## RAB2A (Ras-related protein Rab-2-A) in Zea mays

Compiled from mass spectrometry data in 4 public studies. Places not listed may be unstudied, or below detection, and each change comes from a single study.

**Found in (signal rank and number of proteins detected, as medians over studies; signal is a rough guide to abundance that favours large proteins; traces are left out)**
- root; no. 520 of 1600 (2 studies, 210 to 820)
- root (Zea mays with Herbaspirillum seropedicae); no. 710 of 1000 (1 study)
- leaf; no. 850 of 1500 (1 study)

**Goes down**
- PEG osmotic stress vs control in tolerant line, in leaves of popcorn maize seedlings of the osmotic-tolerant inbred line 1824-2: 1.8-fold (n=3)
- PEG osmotic stress vs control in sensitive line, in leaves of popcorn maize seedlings of the osmotic-sensitive inbred line 1877-3: 1.6-fold (n=3)
- Herbaspirillum seropedicae HRC54 inoculation vs uninoculated, in roots of maize seedlings (var. Dekalb 7815) grown in CaCl2 solution: 2.2-fold (n=3)